Drosophila melanogaster Rel, Nuclear factor NF-kappa-B p110 subunit

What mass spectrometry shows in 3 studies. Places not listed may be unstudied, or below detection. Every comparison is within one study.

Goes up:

• Lsp2 knockdown vs control, in Drosophila melanogaster prepupae: 1.8-fold (n=6)

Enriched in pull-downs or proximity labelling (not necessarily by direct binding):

• cytosolic V5-TurboID vs lacZ without TurboID, in NeutrAvidin pull-downs of biotinylated proteins from fat body of Drosophila melanogaster larvae 6 h after wing imaginal disc ablation: quantified only in cytosolic V5-TurboID (n=3)
• cytosolic V5-TurboID vs lacZ without TurboID, in NeutrAvidin pull-downs of biotinylated proteins from fat body of Drosophila melanogaster larvae 0 h after wing imaginal disc ablation: 17-fold (n=3)
• dSTING-MiniTurbo pull-down vs EGFP control, in streptavidin pull-downs of biotinylated proteins from Drosophila S2 cells: quantified only in STING (n=6)